**Homo sapiens C2orf72 (Uncharacterized protein C2orf72)**

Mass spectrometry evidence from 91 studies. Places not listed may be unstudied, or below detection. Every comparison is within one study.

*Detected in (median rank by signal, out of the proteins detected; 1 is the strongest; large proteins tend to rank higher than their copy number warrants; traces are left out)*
- induced hepatocytes | no. 900 of 5900 (1 study)
- C3A cells | no. 1300 of 3400 (1 study)
- hepatocytes | no. 1300 of 3500 (7 studies, 1200 to 2100)
- hepatocyte spheroids | no. 1300 of 3700 (1 study)
- primary hepatocytes | no. 1700 of 5400 (2 studies, 1600 to 1800)
- liver | no. 1800 of 4900 (13 studies, middle half 1500 to 2200)
- HepG2 cells | no. 2200 of 7000 (16 studies, middle half 1600 to 2900)
- hepatocyte-like cells | no. 1600 of 3300 (1 study)
- VL-17A cells | no. 2300 of 6100 (1 study)
- intestine | no. 1600 of 2600 (1 study)
- transplanted colon organoids | no. 2100 of 4700 (1 study)
- colon goblet cells | no. 2700 of 6800 (1 study)
- SK-OV-3 cells | no. 2300 of 4800 (1 study)
- liver spheroids | no. 2600 of 5900 (1 study)
- Caco-2 cells | no. 2400 of 5200 (3 studies, 2100 to 3600)
- esophagus | no. 2100 of 3400 (1 study)
- hepatic progenitor cells | no. 2100 of 3400 (1 study)
- brain | no. 2800 of 5500 (2 studies, 2500 to 3100)
- Huh7 cells (Homo sapiens with Severe acute respiratory syndrome coronavirus 2) | no. 3300 of 7600 (1 study)
- Huh7 cells | no. 3400 of 7900 (6 studies, 2300 to 5800)
- prostate cancer organoids | no. 3300 of 7100 (1 study)
- pancreatic cancer cells | no. 2600 of 4000 (1 study)
- A549 cells | no. 3800 of 7900 (3 studies, 2300 to 6600)
- jejunal mucosa | no. 3400 of 6400 (1 study)
- HepAD38 cells | no. 2800 of 4400 (1 study)
- pancreas | no. 3400 of 6200 (1 study)
- Caco-2 cells (Homo sapiens with Severe acute respiratory syndrome coronavirus 2) | no. 3200 of 5100 (4 studies, 2600 to 3500)
- jejunal enteroids | no. 3700 of 6700 (1 study)
- differentiated neural progenitor cells | no. 3500 of 5900 (1 study)
- Huh7 cells (Homo sapiens with SARS coronavirus) | no. 3600 of 6500 (1 study)
- Huh7 cells (Homo sapiens with MERS coronavirus) | no. 3800 of 6900 (1 study)
- HCT116 cells | no. 4100 of 7800 (2 studies, 1700 to 6500)
- LGG275 astrocytoma cells | no. 3500 of 5300 (1 study)
- intestinal organoid monolayers (Homo sapiens with microbial community) | no. 3900 of 6300 (1 study)
- hippocampal graft (Homo sapiens with Mus musculus) | no. 4700 of 7600 (1 study)
- HEK293 cells | no. 5200 of 8900 (3 studies, 5100 to 7000)
- Calu-3 cells | no. 4800 of 7400 (1 study)
- colon organoids | no. 4900 of 7500 (1 study)
- Calu-3 cells (Homo sapiens with Severe acute respiratory syndrome coronavirus 2) | no. 4900 of 7400 (1 study)
- cancer cell lines | no. 4900 of 7300 (1 study)
- LS180 cells | no. 6200 of 11000 (1 study)
- 293T cells (Homo sapiens with Severe acute respiratory syndrome coronavirus 2) | no. 5300 of 7600 (1 study)
- 293T cells | no. 5300 of 7600 (1 study)
- prefrontal cortex | no. 5800 of 8500 (1 study)
- colorectal tumor | no. 6500 of 10000 (1 study)
- SK-MEL-28 cells | no. 6800 of 11000 (1 study)

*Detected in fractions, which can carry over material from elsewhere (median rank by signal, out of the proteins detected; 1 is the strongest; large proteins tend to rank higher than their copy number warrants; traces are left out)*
- Caco-2 cells, membranes | no. 490 of 2600 (1 study)
- liver, low-speed pellet | no. 900 of 3600 (1 study)
- liver, microsomes | no. 980 of 3800 (1 study)

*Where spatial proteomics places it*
- plasma membrane | iNeurons, A549 cells
- nucleus | HEK293 cells

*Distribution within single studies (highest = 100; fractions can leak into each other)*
- stomach cancer cell lines 100, liver cancer cell lines 59, large intestine cancer cell lines 19, prostate cancer cell lines 17, down to upper aerodigestive tract cancer cell lines 10
- hepatocytes 100, Kupffer cells 2
- Caco-2 cells membranes 100

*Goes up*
- differentiated cells vs stem cells, in differentiated epithelial cells of human colon organoids grown in vitro vs stem cells of human colon organoids grown in vitro: 2× (n=3)
- gefitinib-resistant HCC827/GR vs parental HCC827, in human HCC827 lung adenocarcinoma cells: quantified only in GR resistant (n=3)
- chronic heat stress 39 °C for 4 days vs 37 °C, Hsp90β knockout, in human HEK293T cells: 1.6× (n=3)
- induced hepatocytes vs iPSCs, both control, in induced hepatocytes differentiated from human iPSCs in culture vs human induced pluripotent stem cells: 3× (n=5)
- day 11 of differentiation vs day 0 iPSCs, in human Ff-I01 iPSCs differentiated into hepatocyte-like cells in 2D culture: 2.1× (n=3)
- day 13 of differentiation vs day 0 iPSCs, in human Ff-I01 iPSCs differentiated into hepatocyte-like cells in 2D culture: 5.4× (n=3)
- day 17 of differentiation vs day 0 iPSCs, in human Ff-I01 iPSCs differentiated into hepatocyte-like cells in 2D culture: 11× (n=2)
- day 21 of differentiation vs day 0 iPSCs, in human Ff-I01 iPSCs differentiated into hepatocyte-like cells in 2D culture: 7.2× (n=3)
- basal-out suspension culture vs Matrigel culture, both in differentiation medium for 6 days, in human jejunal enteroids derived from adult stem cells: 2.5× (n=4)
- apical-out suspension culture vs Matrigel culture, both in differentiation medium for 6 days, in human jejunal enteroids derived from adult stem cells: 2.3× (n=4)
- hepatocellular carcinoma vs intrahepatic cholangiocarcinoma on normal liver, in fresh-frozen tumour tissue from patients with liver or bile duct cancers: 9.3× (n=6)
- day 59 duct-like organoids vs day 13 pancreatic progenitors, in pancreatic cells differentiated in vitro from human embryonic stem cell line HUES8: 2.1× (n=3)
- day 3 vs day 0 of neuronal induction, 2D culture, in human ReNcell neural stem cells differentiated into neurons: 3.7× (n=2)
- day 8 vs day 0 of neuronal induction, 2D culture, in human ReNcell neural stem cells differentiated into neurons: 5× (n=2)
- day 18 vs day 0 of neuronal induction, 2D culture, in human ReNcell neural stem cells differentiated into neurons: 3.8× (n=2)
- day 3 vs day 0 of neuronal induction, 3D culture, in human ReNcell neural stem cells differentiated into neurons: 3.7× (n=2); this study has 2 more such comparisons
- FT671 vs DMSO, undifferentiated, in human SH-SY5Y neuroblastoma cells: 2× (n=3)
- SW620 vs SW480 cells, in human SW620 colorectal adenocarcinoma cells vs human SW480 colorectal adenocarcinoma cells: 1.5× (n=3)

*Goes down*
- cisplatin vs dimethylformamide vehicle, in human A549 lung carcinoma cells: 2× (n=5)
- term vs second trimester gestation, in extracellular vesicles isolated from human amniotic fluid: quantified only in Second trimester (n=6)
- IMT1 (24 h) vs untreated, in cultured human cancer cells: 1.9× (n=5)
- HNF4A DNA-binding domain deletion vs wild type, at day 9, in hepatic progenitor cells (day 9 of differentiation) derived from human embryonic stem cells: quantified only in Day 9 WT (n=4)
- HNF4A DNA-binding domain deletion vs wild type, at day 16, in immature hepatocytes (day 16 of differentiation) derived from human embryonic stem cells: quantified only in Day 16 WT (n=4)
- TNFα and IL-1β stimulation (14 days) vs unstimulated, in small extracellular vesicles from the supernatant of human iPSC-derived astrocytes: quantified only in resting D14 (n=5)
- hepatocellular carcinoma tumor vs adjacent non-tumor tissue, in liver tissue from patients with hepatocellular carcinoma: 1.7× (n=124)
- lymphocyte-rich hepatocellular carcinoma vs adjacent normal tissue, in formalin-fixed paraffin-embedded liver tissue from patients with hepatocellular carcinoma: 1.5× (n=13)
- olaparib plus abiraterone (24 h) vs untreated, in patient-derived organoids from metastatic prostate cancer (line B110L): 2.1× (n=2)
- TBXT-inhibiting DARPin D4 vs control DARPin E3_5, both with non-targeting sgRNA, in human UM-Chor1 chordoma cells expressing Cas9: 2.2× (n=3)

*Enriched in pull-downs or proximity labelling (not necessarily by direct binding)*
- biotinylated glycoproteins vs non-biotinylated background, TECPR2 mutant cells, in cell surface of human 293T cells: quantified only in MUT surface (n=4)
- StcE E447D pull-down vs unenriched lysate, in StcE E447D mucin pull-downs from human SK-BR-3 breast cancer cell lysate vs human SK-BR-3 breast cancer cell lysate: 120× (n=3)